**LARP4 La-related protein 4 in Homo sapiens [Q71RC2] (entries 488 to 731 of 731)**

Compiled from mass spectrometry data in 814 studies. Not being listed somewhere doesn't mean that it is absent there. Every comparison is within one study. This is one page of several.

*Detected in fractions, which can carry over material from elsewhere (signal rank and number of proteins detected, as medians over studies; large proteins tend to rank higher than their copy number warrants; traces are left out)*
  IMR-90 cells, insoluble fraction; #1800 of 7300 (1 study)
  K562 cells, NP-40-soluble fraction; #1500 of 5400 (1 study)
  fibroblasts, nucleus (Homo sapiens with Murine respirovirus); #1800 of 6600 (1 study)
  fibroblasts, nucleus; #1900 of 6600 (1 study)

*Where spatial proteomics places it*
  nucleus (UniProt gives cytoplasm and stress granule); U2OS cells, NCI-H1975 cells, NCI-H727 cells
  high-density nucleosol, including ribosome; HCC827 cells, NCI-H322 cells
  ribosome; CFBE41o- cells

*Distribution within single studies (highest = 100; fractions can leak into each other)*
  LCC2 cells 100, HCC1937 cells 89, HCC1954 cells 88, MCF7 cells 86, down to HCC70 cells 55
  MCF7 cells 100, SUM149PT cells 88, CAL-51 cells 87, HCC38 cells 82, down to MDA-MB-157 cells 50
  SIG-M5 cells 100, SD-1 cells 93, KG-1 cells 93, UT-7 cells 93, down to MOLM-13 cells 26
  SH-4 cells 100, G-361 cells 67, SK-MEL-3 cells 58, A375 cells 58, down to RPMI-7951 cells 29
  Jurkat cells 100, 697 cells 80, TANOUE cells 77, A3 cells 71, down to COG-LL-394h cells 27
  KYSE-270 cells 100, SU.86.86 cells 68, TT cells 67, COR-L24 cells 33
  Huh7 cells 100, HuH-6 cells 100, PH5CH hepatocytes 89, HLE cells 78, down to SNU-387 cells 21
  SK-MEL-147 cells 100, A431 cells 85, MCF7 cells 74, BLM cells 66, down to NCI-H2030 cells 49
  PANC-1 cells 100, SW1990 cells 82, Panc 10.05 cells 81, HPAC cells 47, down to AsPC-1 cells 27
  U2OS cells 100, K562 cells 42, A549 cells 41, MCF7 cells 41, down to Jurkat cells 3
  PH5CM-LTb1 cells 100, PH5CH-LTm cells 82, Huh7 cells 73, Huh-6 cells 73, down to SNU-387 cells 15
  fractions of neural stem cells: whole 100, cytosol 99, nucleus 47
  fractions of HEK293T cells: microsomes 100, whole 44, REEP5-positive ER membrane vesicles 26
  fractions of HEK293T cells: microsomes 100, SEC61b-positive ER membrane vesicles 77, whole 46

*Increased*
  human 22Rv1 prostate cancer cells vs human RWPE-1 benign prostate epithelial cells | 22Rv1 prostate cancer cells vs benign RWPE-1 cells, both in MEM | 1.7× (n=3)
  human A1847 ovarian cancer cells | thalidomide-degrader-resistant vs parental | 2× (n=4)
  primary B cells isolated from human peripheral blood and cultured | EBV infection (2 days) vs uninfected | 7.3× (n=3)
  primary B cells isolated from human peripheral blood and cultured | EBV infection (4 days) vs uninfected | 4.4× (n=3)
  primary B cells isolated from human peripheral blood and cultured | EBV infection (7 days) vs uninfected | 3× (n=3)
  primary B cells isolated from human peripheral blood and cultured | EBV infection (14 days) vs uninfected | 2.5× (n=3)
  primary B cells isolated from human peripheral blood and cultured | EBV infection (28 days) vs uninfected | 2.7× (n=3)
  surgically resected breast tissue from patients with triple-negative breast cancer | triple-negative breast tumor vs matched adjacent non-tumor tissue | 2× (n=9)
  human CD4+ T cells isolated from peripheral blood | anti-CD3/CD28 activation (12 h) vs unstimulated | quantified only in CD4 12 h (n=3)
  human CD8+ T cells isolated from peripheral blood | anti-CD3/CD28 activation with IL-2 (24 h) vs unstimulated | quantified only in CD8 24 h (n=3)
  primary chronic lymphocytic leukemia B cells from peripheral blood of patients, cultured ex vivo | 48 h after BCR stimulation vs before stimulation | quantified only in 48 h (n=6)
  primary human coronary artery endothelial cells cultured for 7 days | 1% O2 vs 20% O2 for 7 days | 1.6× (n=5)
  adipocytes differentiated in culture from stromal vascular fraction cells of human subcutaneous adipose tissue | rosiglitazone vs solvent control | 1.6× (n=7)
  pan-cytokeratin-positive keratinocytes laser-microdissected from FFPE skin biopsies of people | toxic epidermal necrolysis vs healthy skin | quantified only in TEN (n=5)
  human HaCaT keratinocytes | high-irradiance red light vs dark control | quantified only in red light (n=4)
  human HCT116 colorectal cancer cells | BRG1 knockout after 8 months vs early time point | 1.3× (n=2)
  human HEK293T cells | MG132 vs DMSO in complete medium | 1.6× (n=4)
  human HFF-1 foreskin fibroblasts | HCMV infection (72 h) vs mock, in wild-type cells | 1.5× (n=4)
  human HT-1080 cells | NCGC-6782 (1 µM, 24 h) vs DMSO | 1.5× (n=4)
  human induced pluripotent stem cells 201B7 vs human dermal fibroblasts HDF1388 in culture | iPSC 201B7 vs parental dermal fibroblasts | 3.1× (n=3)
  human induced pluripotent stem cells differentiated into keratinocytes in culture | passage 0 vs day 17 of differentiation | 1.8× (n=5)
  human Ff-I01 iPSCs differentiated into hepatocyte-like cells in 2D culture | day 4 of differentiation vs day 0 iPSCs | 2.5× (n=2)
  human Ff-I01 iPSCs differentiated into hepatocyte-like cells in 2D culture | day 17 of differentiation vs day 0 iPSCs | 2.3× (n=2)
  human Ff-I01 iPSCs differentiated into hepatocyte-like cells in 2D culture | day 21 of differentiation vs day 0 iPSCs | 2.5× (n=3)
  human K029A melanoma cells | pitavastatin plus GGPP vs pitavastatin alone, in BRAF-inhibitor resistant cells | 1.4× (n=3)
  human KGN granulosa tumor cells | PUM2 siRNA vs non-targeting siRNA | 1.5× (n=3)
  human LNCaP prostate cancer cells vs human RWPE-1 benign prostate epithelial cells | LNCaP prostate cancer cells vs benign RWPE-1 cells, both in MEM | 1.8× (n=3)
  lung tissue of non-small cell lung cancer patients | lung tumor vs normal tumor-adjacent tissue | 1.5× (n=25)
  IL-2 expanded human MAIT cells isolated from blood and cultured | stimulation (anti-CD3/CD28, IL-12, IL-18, 18 h) vs IL-2 only | 4.6× (n=4)
  soluble nuclear fraction of human MB135 myoblasts with inducible PABPN1 Ala16 | doxycycline-induced expanded PABPN1 (Ala16) vs vehicle | 2.2× (n=3)
  human MCF-7 breast cancer cells | FGF2 (24 h) vs control | 2.1× (n=3)
  human MCF-7 breast cancer cells | FGF4 (24 h) vs control | 1.9× (n=3)
  human MDA-MB-231 breast cancer cells vs human MCF-10A breast epithelial cells | MDA-MB-231 triple-negative breast cancer cells vs non-tumorigenic MCF-10A cells | 6.5× (n=9)
  primary human myotubes differentiated in culture from skeletal muscle myoblasts in serum-free medium | IGF1 supplementation vs none, day 3 of differentiation | 2.6× (n=4)
  primary human myotubes differentiated in culture from skeletal muscle myoblasts in serum-free medium | IGF1 supplementation vs none, day 5 of differentiation | 1.8× (n=4)
  human OPM2 multiple myeloma cells | 3 nM carfilzomib (16 h) vs DMSO | 1.4× (n=3)
  human PC3 prostate cancer cells vs human RWPE-1 benign prostate epithelial cells | PC3 prostate cancer cells vs benign RWPE-1 cells, both in MEM | 1.6× (n=3)
  human induced pluripotent stem cell-derived retinal pigment epithelium monolayers | 12 h after enzymatic dissociation vs undissociated monolayer | 1.5× (n=3)
  human induced pluripotent stem cell-derived retinal pigment epithelium monolayers | 48 h after enzymatic dissociation vs undissociated monolayer | 1.4× (n=3)
  in vitro differentiated human SGBS adipocytes | rosiglitazone vs DMSO (4 days) | 1.5× (n=4)
  in vitro differentiated human SGBS adipocytes | rosiglitazone vs DMSO (8 days) | 1.8× (n=3)
  human SKBR3 cells | 10-fold excess cysteine vs complete medium (24 h) | 1.5× (n=3)
  human SK-N-BE2 neuroblastoma cells | VZV infection (48 h) vs uninfected | 1.7× (n=12)
  human SK-N-BE2 neuroblastoma cells | VZV infection (22 h) vs uninfected | 1.8× (n=4)
  human SK-N-BE2 neuroblastoma cells | VZV infection (30 h) vs uninfected | 2× (n=4)
  in vitro stimulated primary human T cells | chronic vs acute stimulation at day 6 | 2.2× (n=3)
  in vitro stimulated primary human T cells | chronic vs acute stimulation at day 8 | 1.8× (n=3)
  human UM-Chor1 chordoma cells expressing Cas9 | TBXT-inhibiting DARPin D4 vs control DARPin E3_5, both with non-targeting sgRNA | 1.6× (n=3)
  human VCaP prostate cancer cells after 2 days in hormone-deprived medium | 1 nM R1881 for 14 h vs DMSO | 1.6× (n=3)
  human VCaP prostate cancer cells after 2 days in hormone-deprived medium | 1 nM R1881 for 28 h vs DMSO | 1.8× (n=3)

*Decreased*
  human 22Rv1 prostate cancer cells | PeS-9 (4 µM, 48 h) vs DMSO vehicle | 1.7× (n=3)
  human A431 epidermoid carcinoma cells | gefitinib (48 h) vs untreated, both with control siRNA | 1.5× (n=3)
  human A431 epidermoid carcinoma cells | gefitinib (48 h) vs untreated, both with BCL6 siRNA | 1.5× (n=3)
  human A549 lung carcinoma cells | PRDX6 knockdown vs control siRNA | 1.6× (n=3)
  human A549 lung carcinoma cells | PRDX6 knockdown vs control siRNA, both with 4 Gy ionizing radiation | 1.8× (n=3)
  brain organoids derived from human induced pluripotent stem cells | prototypic OROV BeAn infection vs mock | quantified only in Mock (n=3)
  brain organoids derived from human induced pluripotent stem cells | novel reassortant OROV infection vs mock | quantified only in Mock (n=3)
  human clear cell renal cell carcinoma (ccRCC) cell line cells | STBD1 siRNA knockdown vs control siRNA | 1.5× (n=3)
  cultured human cells (FamC set) | Torin vs DMSO | 1.5× (n=4)
  cultured human cells (FamB set) | Torin vs DMSO | 1.4× (n=4)
  human neural stem cells differentiated in culture for 14 days vs human neural stem cells in culture | 14 days of differentiation (PBS) vs undifferentiated | 2.5× (n=3)
  embryoid bodies differentiated from human H9 embryonic stem cells vs human H9 embryonic stem cells | embryoid body differentiation vs undifferentiated stem cells | 1.5× (n=3)
  embryoid bodies differentiated from human HS980 embryonic stem cells vs human HS980 embryonic stem cells | embryoid body differentiation vs undifferentiated stem cells | 1.4× (n=3)
  human HEK293 cells | MRPS27 knockout vs wild type | 3.5× (n=4)
  human HEK293 cells | MRPS31 knockout vs wild type | 5.3× (n=4)
  human HEK293T cells | DMAC1 knockout vs wild type | 1.6× (n=3)
  human HEK293T cells | cysteine-free medium vs complete medium (24 h) | 1.6× (n=4)
  human hematopoietic stem cells cultured ex vivo | day 11 vs day 7 of culture | 5.3× (n=4)
  human induced pluripotent stem cells undergoing hepatogenic differentiation | day 12 of hepatogenic differentiation vs day 0 undifferentiated | 2.8× (n=4)
  3D spheroids of primary human hepatocytes | serum-free substitute vs fetal bovine serum at seeding, 2 weeks culture | 1.5× (n=4)
  immortalized human gingival keratinocyte HGEK-16 cells | HK83 Δtle5 Δglh vs wild-type HK83, both with A. actinomycetemcomitans JP2 | 2× (n=6)
  human HT-1080 cells | PSTK knockout vs wild type, both treated with BSO | 1.6× (n=5)
  human HT29 colorectal cancer cells | PHD2 and GSTP1 double knockout vs control | 1.5× (n=3)
  human hTERT RPE-1 retinal pigment epithelial cells | ionizing radiation-induced senescence vs proliferating cells | 2.5× (n=4)
  polysomes isolated from human Huh7 cells | poliovirus (3 h) vs mock | 3× (n=3)
  polysomes isolated from human Huh7 cells | poliovirus (4 h) vs mock | 3.3× (n=3)
  human imBMEP-A immortalized bone marrow erythroid progenitor cells | day 7 vs day 0 of differentiation | 27× (n=8)
  proliferative early-passage human IMR90 lung fibroblasts | serum starvation (0.01% FBS, 1 day) vs complete medium | 1.7× (n=3)
  human hiPSC-derived Ngn2-induced neurons vs human hiPSCs | Ngn2-induced neurons (18 days) vs hiPSCs | 9.2× (n=2)
  H9 human embryonic stem cells differentiating into induced neurons by NGN2 induction | day 2 vs day 0 of neuronal differentiation | 1.7× (n=2)
  H9 human embryonic stem cells differentiating into induced neurons by NGN2 induction | day 4 vs day 0 of neuronal differentiation | 2.4× (n=2)
  H9 human embryonic stem cells differentiating into induced neurons by NGN2 induction | day 6 vs day 0 of neuronal differentiation | 2.8× (n=2)
  H9 human embryonic stem cells differentiating into induced neurons by NGN2 induction | day 8 vs day 0 of neuronal differentiation | 2.5× (n=2); this study has 2 more such comparisons
  human iPSC-derived NGN2-induced glial-free excitatory neurons (igNeurons) differentiated from iPSCs | 9 days of differentiation vs undifferentiated iPSCs | 4.4× (n=3)
  human iPSC-derived cells carrying doxycycline-inducible NGN2, cultured feeder-free | day 7 of neuronal induction vs undifferentiated iPSCs | 5.6× (n=3)
  human iPSC-derived cells carrying doxycycline-inducible NGN2, cultured feeder-free | day 14 of neuronal induction vs undifferentiated iPSCs | 4.9× (n=3)
  human iPSC-derived cardiomyocytes | day 60 vs day 5 of maturation, cTnC D65A mutant | 3.8× (n=3)
  human induced pluripotent stem cells differentiated into keratinocytes in culture | day 17 of differentiation vs day 0 | 3.3× (n=5)
  human KOLF2.1J iPSCs differentiated into neurons in culture | day 3 of neuronal differentiation vs undifferentiated iPSCs | 2.6× (n=5)
  human KOLF2.1J iPSCs differentiated into neurons in culture | day 7 of neuronal differentiation vs undifferentiated iPSCs | 6.2× (n=5)
  human KOLF2.1J iPSCs differentiated into neurons in culture | day 10 of neuronal differentiation vs undifferentiated iPSCs | 8.4× (n=5)
  human KOLF2.1J iPSCs differentiated into neurons in culture | day 14 of neuronal differentiation vs undifferentiated iPSCs | 11× (n=5); this study has 2 more such comparisons
  human NGN3-inducible iPSC-derived neurons (NGN3m line) differentiated in culture | day 5 vs day 0 of doxycycline-induced NGN3 differentiation | 3.3× (n=3)
  human NGN3-inducible iPSC-derived neurons (NGN3m line) differentiated in culture | day 5 vs day 3 of doxycycline-induced NGN3 differentiation | 2.4× (n=3)
  human K029A melanoma cells | pitavastatin (24 h) vs DMSO, in BRAF-inhibitor resistant cells | 1.4× (n=3)
  chronically BRAF-inhibitor adapted human K029A melanoma cells | pitavastatin (24 h) vs DMSO, in LacZ-expressing cells | 1.5× (n=3)
  human K562 cells with SNORD127 gene inactivated | PMA vs untreated, in SNORD127-inactivated cells | 1.7× (n=3)
  human K562 chronic myeloid leukemia cells and their imatinib-resistant derivative ImR | imatinib vs untreated in K562 | 1.3× (n=4)
  immortalized human KM155C25 skeletal muscle satellite cells | differentiation day 1 (24 h) vs proliferating myoblasts (day -1) | 1.5× (n=3)
  formalin-fixed paraffin-embedded liver tissue from patients with hepatocellular carcinoma | lymphocyte-rich hepatocellular carcinoma vs adjacent normal tissue | 1.7× (n=13)
  human LNCaP prostate cancer cells grown as 3D organoids in matrix | bicalutamide-resistant vs parental | 1.9× (n=4)
  human LNCaP prostate cancer cells grown as 3D organoids in matrix | apalutamide-resistant vs parental | 1.6× (n=4)
  human LNCaP cells | compound T (48 h) vs DMSO | 1.6× (n=3)
  human LUHMES cells differentiated towards neurons in culture | day 15 of differentiation vs day 0, wild type | 7× (n=3)
  human MDA-MB-231 breast cancer cells | CD44 siRNA knockdown vs control | 1.4× (n=3)
  human MDA-MB-231 breast cancer cells | palbociclib (7 days) vs DMSO, in serum-containing medium | 1.7× (n=2)
  human MDA-MB-231 breast cancer cells | palbociclib (7 days) vs DMSO, serum-free medium for the last 24 h | 1.3× (n=3)
  human MDA-MB-231 breast cancer cells | actinomycin D (18 h) vs untreated | 1.5× (n=5)
  human MDA-MB-231 triple-negative breast cancer cells | radioresistant vs parental (radiosensitive) | 1.6× (n=3)
  human mesenchymal stem cells during induced adipogenic differentiation | day 2 vs day 0 of adipogenic induction, no inhibitor | 2.2× (n=3)
  human MM.1S multiple myeloma cells | YKL-06-102 (24 h) vs DMSO | 1.3× (n=2)
  human MM1.S multiple myeloma cells | dexamethasone vs solvent control | 1.6× (n=4)
  human MM1.S multiple myeloma cells | dexamethasone plus spironolactone 10 µM vs solvent control | 2.3× (n=4)
  human MM.1S multiple myeloma cells | E14 (1 µM, 18 h) vs DMSO | 1.8× (n=4)
  human MOLM-14 acute myeloid leukemia cells | 100 nM crenolanib vs DMSO control | 1.6× (n=3)
  human MOLM-14 acute myeloid leukemia cells | crenolanib plus HPI-1 combination vs DMSO control | 1.3× (n=3)
  human NB1 neuroblastoma cells | ALKAL2 with lorlatinib vs ALKAL2 alone, 24 h | 2× (n=2)
  human NCI-H1944 lung adenocarcinoma cells | IFN-γ (48 h) vs no IFN-γ, both with PTP4A1 siRNA | 1.3× (n=3)
  formalin-fixed paraffin-embedded pancreas tissue from people | acinar cell carcinoma vs normal | 2.2× (n=9)
  human PC3 cells | compound T (48 h) vs DMSO | 1.6× (n=3)
  human POE Ewing sarcoma cells with doxycycline-inducible EWSR1-FLI1 shRNA | doxycycline-induced EWSR1-FLI1 knockdown vs untreated | 2× (n=3)
  human ReNcell neural stem cells differentiated into neurons | day 3 vs day 0 of neuronal induction, 2D culture | 2.5× (n=2)
  human ReNcell neural stem cells differentiated into neurons | day 8 vs day 0 of neuronal induction, 2D culture | 2.2× (n=2)
  human ReNcell neural stem cells differentiated into neurons | day 18 vs day 0 of neuronal induction, 2D culture | 1.9× (n=2)
  human ReNcell neural stem cells differentiated into neurons | day 3 vs day 0 of neuronal induction, 3D culture | 1.4× (n=2)
  human SEM B-cell acute lymphoblastic leukemia cells carrying an auxin-inducible degron on CTCF | CTCF degradation by IAA (48 h) vs untreated | 1.3× (n=3)
  in vitro differentiated human SGBS adipocytes | 10 µM TBBPA vs DMSO (4 days) | 1.6× (n=4)
  in vitro differentiated human SGBS adipocytes | 10 µM TCBPA vs DMSO (4 days) | 1.6× (n=4)
  in vitro differentiated human SGBS adipocytes | 10 µM TBBPA vs DMSO (8 days) | 1.6× (n=4)
  in vitro differentiated human SGBS adipocytes | 10 µM TCBPA vs DMSO (8 days) | 1.6× (n=4)
  human SH-SY5Y neuroblastoma cells | differentiated vs undifferentiated, wild type | 2.4× (n=3)
  human SH-SY5Y neuroblastoma cells | retinoic acid then retinoic acid plus TPA in 3% FBS for 6 days vs undifferentiated | 1.6× (n=3)
  human SH-SY5Y neuroblastoma cells | differentiation for 10 days vs undifferentiated, wild type | 2.1× (n=3)
  human SK-ES-1 Ewing sarcoma cells with doxycycline-inducible EWSR1-FLI1 shRNA | doxycycline-induced EWSR1-FLI1 knockdown vs untreated | 1.7× (n=3)
  patient-derived SU-DIPGXIII diffuse midline glioma cells | FB23-2 (8 µM, 24 h) vs DMSO | 1.8× (n=3)
  human SW1222 colorectal cancer cells | hypoxia vs normoxia, both at pH 7.4 | 2.6× (n=3)
  human SW1222 colorectal cancer cells | hypoxia vs normoxia, both at pH 6.4 | 2.4× (n=3)
  human SW620 colorectal cancer cells | oxaliplatin vs untreated, both with OGT knockdown | 1.8× (n=3)
  human THP-1 monocytic cells | 40 nM bis-HTE-dd-cGAMP for 18 h vs untreated | 2.3× (n=4)
  human U-2 OS osteosarcoma cells | CPSF6 knockdown vs non-silencing control, both at 37 °C | 2× (n=4)
  human U-2 OS osteosarcoma cells | CPSF6 knockdown vs non-silencing control, both at 39 °C | 1.8× (n=4)
  tissue-engineered human veins | reconditioning with whole blood vs decellularized | 1.7× (n=15)
  human WaGa Merkel cell carcinoma cells | TA shRNA knockdown vs no knockdown, both with doxycycline for 9 days | 1.9× (n=3)
  human WaGa Merkel cell carcinoma cells | TA shRNA knockdown vs wild type (10 days) | 2.2× (n=3)
  human WI-38 fibroblast cells | aging vs control | 2×

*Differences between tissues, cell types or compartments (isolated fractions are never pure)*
  Homo sapiens cultured cells | nucleus vs cytoplasm in mock-infected cells | 2.1× higher (n=4)
  laser-capture microdissected formalin-fixed lung tissue from humans | fibroblastic foci vs IPF alveoli | quantified only in IPF alveoli (n=12)
  Homo sapiens | fibroblasts vs iPSCs | 1.6× lower (n=3)
  Homo sapiens | foreskin fibroblasts vs HS980 embryonic stem cells | 1.4× lower (n=3)
  Homo sapiens foreskin fibroblasts | nuclear vs cytoplasmic fraction, mock-infected | 1.9× lower (n=3)
  Homo sapiens HEK293F cells | nuclear fraction vs cytoplasmic fraction | 1.9× lower (n=4)
  human HEK293T cells expressing cleavable epitope-tagged REEP5 | microsomes vs cell lysate | 2.2× higher (n=3)
  human HEK293T cells expressing cleavable epitope-tagged SEC61b | microsomes vs cell lysate | 2.1× higher (n=3)
  Homo sapiens | HepG2 cells vs PH5CH hepatocytes | 2× lower (n=3)
  Homo sapiens | liver sinusoidal endothelial cells vs hepatocytes | 2.2× lower (n=3)
  human neural stem cells | nucleus vs whole cell input | 2.1× lower (n=4)
  human neural stem cells | nucleus vs cytosol | 2.1× lower (n=4)
  Homo sapiens | PC3 vs 22RV1 cells, both vehicle controls in full medium | 2.5× lower (n=2)

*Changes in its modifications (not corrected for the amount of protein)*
  K691 acetylation (Q71RC2): human JJN3 multiple myeloma cells | KANSL2 knockout vs wild type | 1.5× higher (n=4)
  S10 phosphorylation (Q71RC2): human PANC-1 pancreatic carcinoma cells | vvDD-IL2 vaccinia virus infection vs mock | 2.4× higher (n=4)
  S392 phosphorylation (Q71RC2): human retinal pigment epithelial cells | okadaic acid vs untreated | 1.4× higher (n=3)
  S583 phosphorylation (Q71RC2): human NCI-H358 lung cancer cells | MRTX1257 (24 h) vs DMSO | 1.6× lower (n=4)
  S583 phosphorylation (Q71RC2): human NCI-H358 lung cancer cells | MRTX1257 (72 h) vs DMSO | 1.5× lower (n=4)
  S583 phosphorylation (Q71RC2): human Jurkat T cells | activation for 6 h vs unstimulated | 2.1× higher (n=3)
  S583 phosphorylation (Q71RC2): human Jurkat T cells | activation for 18 h vs unstimulated | 2.1× higher (n=3)
  S583 phosphorylation (Q71RC2): human MCF7 breast cancer cells | long-term estrogen-deprived (LTED) cells in their own estrogen-free medium vs parental cells in normal medium | 9.8× lower (n=3)
  S583 phosphorylation (Q71RC2): human MIA PaCa-2 pancreatic cancer cells | MRTX1257 (24 h) vs DMSO | 1.4× lower (n=4)
  S583 phosphorylation (Q71RC2): human OVCAR5 ovarian cancer cells | cisplatin for 24 h vs untreated, V5-CT45 cells | 5.7× lower (n=4)
  S583 phosphorylation (Q71RC2): differentiated human SGBS adipocytes at day 12 | 2 µM rosiglitazone vs solvent control | 2.7× higher (n=4)
  S583 phosphorylation (Q71RC2): differentiated human SGBS adipocytes at day 12 vs human SGBS preadipocytes | differentiated adipocytes (solvent) vs preadipocytes | 2.7× lower (n=4)
  S583 phosphorylation (Q71RC2): human pluripotent stem cells differentiating into cerebral organoids | 8 days vs 0 min of differentiation | 1.3× lower (n=4)
  S583 phosphorylation (Q71RC2): human SW837 colorectal cancer cells | MRTX1257 (24 h) vs DMSO | 1.6× lower (n=4)
  S597 phosphorylation (Q71RC2): human cardiac myocytes (HCM) in culture | 10% serum (10 min) vs untreated | 1.5× lower (n=4)
  S597 phosphorylation (Q71RC2): human retinal pigment epithelial cells | USP7 inhibitor (2 h) vs untreated | 1.9× lower (n=3)
  S597 phosphorylation (Q71RC2): human retinal pigment epithelial cells | USP7 inhibitor (4 h) vs untreated | 1.7× lower (n=2)
  S597 phosphorylation (Q71RC2): human retinal pigment epithelial cells | okadaic acid vs untreated | 1.4× lower (n=3)
  S597 phosphorylation (Q71RC2): human RPE-1 retinal pigment epithelial cells | DYRK1A(WT)-SFB overexpression vs parental | 2.2× higher (n=4)
  S597 phosphorylation (Q71RC2): human RPE-1 retinal pigment epithelial cells | kinase-dead DYRK1A(K188R)-SFB vs wild-type DYRK1A-SFB overexpression | 2.4× lower (n=4)
  S597 phosphorylation (Q71RC2): human SW837 colorectal cancer cells | MRTX1257 (24 h) vs DMSO | 1.3× lower (n=4)
  S597 phosphorylation (Q71RC2): human SW837 colorectal cancer cells | MRTX1257 (72 h) vs DMSO | 1.4× lower (n=4)
  S643 phosphorylation (Q71RC2): human BL-2 Burkitt lymphoma cells | 30 min anti-IgM stimulation vs unstimulated, both with DMSO solvent | 1.6× lower (n=2)
  S643 phosphorylation (Q71RC2): FACS-sorted erythroid cells from in vitro differentiation of human CD34+ hematopoietic stem and progenitor cells | orthochromatic stage vs polychromatophilic stage | 1.8× higher (n=4)
  S643 and/or S647 phosphorylation (Q71RC2): human foreskin fibroblast HFF-1 cells | monkeypox virus infection (12 h) vs mock | quantified only in mock 12 h (n=5)
  S647 phosphorylation (Q71RC2): human BL-2 Burkitt lymphoma cells | 30 min anti-IgM stimulation vs unstimulated, both with DMSO solvent | 1.3× lower (n=2)
  S647 phosphorylation (Q71RC2): human BT-474 cells | 10% serum (10 min) vs untreated | 4.2× lower (n=4)
  S647 phosphorylation (Q71RC2): human HaCaT cells | 10% serum (10 min) vs untreated | 2× lower (n=4)
  S647 phosphorylation (Q71RC2): human MIA PaCa-2 pancreatic cancer cells | MRTX1257 (24 h) vs DMSO | 2.2× lower (n=4)
  S647 phosphorylation (Q71RC2): human OVCAR5 ovarian cancer cells | cisplatin for 24 h vs untreated, V5 control cells | 2.9× lower (n=4)
  S647 phosphorylation (Q71RC2): human OVCAR5 ovarian cancer cells | cisplatin for 24 h vs untreated, V5-CT45 cells | 4.2× lower (n=4)
  S647 phosphorylation (Q71RC2): human pancreatic ductal adenocarcinoma cells | copanlisib (24 h) vs vehicle control (24 h) | 2.9× lower (n=3)
  S647 phosphorylation (Q71RC2): human pancreatic ductal adenocarcinoma cells | copanlisib plus subasumstat (24 h) vs vehicle control (24 h) | 3.2× lower (n=3)
  S647 phosphorylation (Q71RC2): human pluripotent stem cells differentiating into cerebral organoids | 4 days vs 0 min of differentiation | 1.6× lower (n=4)
  S647 phosphorylation (Q71RC2): human pluripotent stem cells differentiating into cerebral organoids | 8 days vs 0 min of differentiation | 1.9× lower (n=4)
  S647 phosphorylation (Q71RC2): human SW837 colorectal cancer cells | MRTX1257 (24 h) vs DMSO | 2× lower (n=4)
  S647 phosphorylation (Q71RC2): human SW837 colorectal cancer cells | MRTX1257 (72 h) vs DMSO | 1.9× lower (n=4)
  S647 and/or T649 phosphorylation (Q71RC2): differentiated human SGBS adipocytes at day 12 | 2 µM rosiglitazone vs solvent control | 3× higher (n=4)
  S660 phosphorylation (Q71RC2): human PANC-1 pancreatic carcinoma cells | vvDD-IL2 vaccinia virus infection vs mock | 4.2× higher (n=4)
  S673 phosphorylation (Q71RC2): human PANC-1 pancreatic carcinoma cells | vvDD-IL2 vaccinia virus infection vs mock | 1.8× higher (n=4)
  S673 phosphorylation (Q71RC2): human retinal pigment epithelial cells | USP7 inhibitor (4 h) vs untreated | 1.3× lower (n=2)
  S673 phosphorylation (Q71RC2): human retinal pigment epithelial cells | okadaic acid vs untreated | 1.8× higher (n=3)
  S673 phosphorylation (Q71RC2): differentiated human SGBS adipocytes at day 12 | 2 µM rosiglitazone vs solvent control | 5× higher (n=4)
  S673 phosphorylation (Q71RC2): differentiated human SGBS adipocytes at day 12 vs human SGBS preadipocytes | differentiated adipocytes (solvent) vs preadipocytes | 9.5× lower (n=4)
  S677 phosphorylation (Q71RC2): human PANC-1 pancreatic carcinoma cells | vvDD-IL2 vaccinia virus infection vs mock | 2.4× higher (n=4)
  S722 phosphorylation (Q71RC2): human 59M ovarian cancer cells | CT45 siRNA vs control siRNA, carboplatin | 1.9× lower (n=4)
  S722 phosphorylation (Q71RC2): human BL-2 Burkitt lymphoma cells | 30 min anti-IgM stimulation vs unstimulated, both with DMSO solvent | 1.4× higher (n=2)
  S722 phosphorylation (Q71RC2): human NCI-H358 lung cancer cells | MRTX1257 (24 h) vs DMSO | 1.6× lower (n=4)
  S722 phosphorylation (Q71RC2): human MIA PaCa-2 pancreatic cancer cells | MRTX1257 (24 h) vs DMSO | 1.7× lower (n=4)
  S722 phosphorylation (Q71RC2): human MIA PaCa-2 cells | 10% serum (10 min) vs untreated | 3.2× lower (n=4)
  S722 phosphorylation (Q71RC2): differentiated human SGBS adipocytes at day 12 | 2 µM rosiglitazone vs solvent control | 4.1× higher (n=4)
  S722 phosphorylation (Q71RC2): differentiated human SGBS adipocytes at day 12 vs human SGBS preadipocytes | differentiated adipocytes (solvent) vs preadipocytes | 4.2× lower (n=4)
  S722 phosphorylation (Q71RC2): human pluripotent stem cells differentiating into cerebral organoids | 4 days vs 0 min of differentiation | 1.4× lower (n=4)
  S722 phosphorylation (Q71RC2): human pluripotent stem cells differentiating into cerebral organoids | 8 days vs 0 min of differentiation | 1.5× lower (n=4)
  S722 phosphorylation (Q71RC2): human SW837 colorectal cancer cells | MRTX1257 (24 h) vs DMSO | 1.8× lower (n=4)
  T595 phosphorylation (Q71RC2): human HaCaT cells | 10% serum (10 min) vs untreated | 28× higher (n=4)
  T595 phosphorylation (Q71RC2): human PANC-1 pancreatic carcinoma cells | vvDD-IL2 vaccinia virus infection vs mock | 1.6× higher (n=4)
  T595 phosphorylation (Q71RC2): differentiated human SGBS adipocytes at day 12 | 2 µM rosiglitazone vs solvent control | 2.2× lower (n=4)
  T595 phosphorylation (Q71RC2): differentiated human SGBS adipocytes at day 12 vs human SGBS preadipocytes | differentiated adipocytes (solvent) vs preadipocytes | 6.5× lower (n=4)
  Y441 phosphotyrosine (Q71RC2): human TMD8 lymphoma cells expressing BTK | pirtobrutinib vs DMSO in BTK L528W cells | 1.4× lower (n=3)
  Y68 phosphorylation (Q71RC2): human BL-2 Burkitt lymphoma cells | 30 min anti-IgM stimulation vs unstimulated, both with DMSO solvent | 1.4× higher (n=2)
  Y68 phosphotyrosine (Q71RC2): human TMD8 lymphoma cells expressing BTK | BTK L528W vs wild-type BTK, both DMSO-treated | 2.2× higher (n=2)
  Y68 phosphotyrosine (Q71RC2): human TMD8 lymphoma cells expressing BTK | pirtobrutinib vs DMSO in wild-type BTK cells | 2.1× higher (n=2)
  Y68 phosphotyrosine (Q71RC2): human TMD8 lymphoma cells expressing BTK | pirtobrutinib vs DMSO in BTK L528W cells | 1.4× higher (n=3)
  Y72 phosphorylation (Q71RC2): human BL-2 Burkitt lymphoma cells | 30 min anti-IgM stimulation vs unstimulated, both with DMSO solvent | 1.6× higher (n=2)